# Inhbc, Inhibin beta C chain, Mus musculus

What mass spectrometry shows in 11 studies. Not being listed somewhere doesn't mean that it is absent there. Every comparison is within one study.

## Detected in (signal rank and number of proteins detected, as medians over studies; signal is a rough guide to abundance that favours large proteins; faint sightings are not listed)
• liver [#4100 of 6500 (9 studies, middle half 3200 to 4300)]

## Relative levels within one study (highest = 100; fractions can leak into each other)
• liver 100, kidney 14, brain 14

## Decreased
• Lrrc58 siRNA B vs scramble siRNA, in primary hepatocytes isolated from mouse liver, cultured: 1.7-fold (n=5)
• hepatocyte Tsc1 knockout vs wild type, in livers of adult female mice after 24 h fasting: 1.6-fold (n=4)
• hepatocyte Tsc1 knockout with RagA GTP vs wild type, in livers of adult female mice after 24 h fasting: 2.3-fold (n=4)
• cold (5 °C) vs thermoneutral (30 °C), 3 weeks, in liver of male C57BL/6J mice: 1.7-fold (n=8)

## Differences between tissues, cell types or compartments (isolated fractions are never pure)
• liver vs brain, in Mus musculus: 7.3-fold higher (n=2)